tmem-131 – Transmembrane protein 131 homolog, Caenorhabditis elegans [Q18264]

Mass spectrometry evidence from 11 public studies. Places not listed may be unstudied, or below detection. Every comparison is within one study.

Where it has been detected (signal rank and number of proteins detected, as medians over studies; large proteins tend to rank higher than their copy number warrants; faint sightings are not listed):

- whole body [rank 1600 of 5200 (2 studies, 380 to 2800)]
- L4 larva [rank 1700 of 6000 (1 study)]
- young adult [rank 1800 of 5200 (2 studies, 1200 to 2400)]
- whole organism [rank 2300 of 5300 (1 study)]

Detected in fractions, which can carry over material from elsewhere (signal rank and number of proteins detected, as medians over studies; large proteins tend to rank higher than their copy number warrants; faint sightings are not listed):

- whole animal, polysomes [rank 440 of 2900 (1 study)]
- whole animal, insoluble fraction [rank 650 of 3900 (1 study)]
- L4 larva, mitochondria [rank 1300 of 5900 (1 study)]

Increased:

- L3 larvae (exiting dauer) vs dauer larvae — whole daf-2(e1370) mutant Caenorhabditis elegans larvae — 5.1-fold (n=3)
- ufd-3 mutant vs wild type — whole Caenorhabditis elegans worms — 2.5-fold (n=3)

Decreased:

- UV-B (60 mJ/cm2, 6 h) vs mock treatment — whole L1 larvae of Caenorhabditis elegans (wild type N2) — 1.8-fold (n=5)
- UV-B (60 mJ/cm2, 6 h) vs mock treatment — whole L1 larvae of Caenorhabditis elegans lin-52(n771) mutants — 2-fold (n=5)

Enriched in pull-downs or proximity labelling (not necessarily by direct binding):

- unmodified C RNA bait vs beads only — streptavidin bead pull-downs from gravid adult Caenorhabditis elegans lysate — 5.6-fold (n=3)
- SUTU-7::TurboID pull-down vs SEC-61.B TurboID control — streptavidin pull-downs of biotinylated proteins from whole L4/young adult Caenorhabditis elegans MP3 strain — 2.1-fold (n=3)